**TG 18:0_18:0_22:5**

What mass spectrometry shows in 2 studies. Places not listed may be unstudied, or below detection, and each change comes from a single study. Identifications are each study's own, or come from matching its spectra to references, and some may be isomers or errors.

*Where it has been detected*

mPDAC1 cells (Mus musculus)  1 study
pancreatic cancer cells (Mus musculus)  1 study
bone marrow-derived macrophages (Mus musculus)  1 study

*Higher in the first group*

LPS plus IFNγ vs untreated, in bone marrow-derived macrophages from mice: 3.7x (n=4)

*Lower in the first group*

lipid-depleted vs lipid-replete serum, in RPMI, in KrasG12D; Trp53-null mouse pancreatic ductal adenocarcinoma cells (mPDAC1) cultured in RPMI-1640: 2.6x (n=3)
lipid-depleted vs lipid-replete serum, in TIFM, in KrasG12D; Trp53-null mouse pancreatic ductal adenocarcinoma cells (mPDAC1) cultured in TIFM: 18x (n=3)
lipid-depleted vs lipid-replete serum, in TIFM + arginine, in KrasG12D; Trp53-null mouse pancreatic ductal adenocarcinoma cells (mPDAC1) cultured in TIFM supplemented with 1.149 mM arginine: 3.5x (n=3)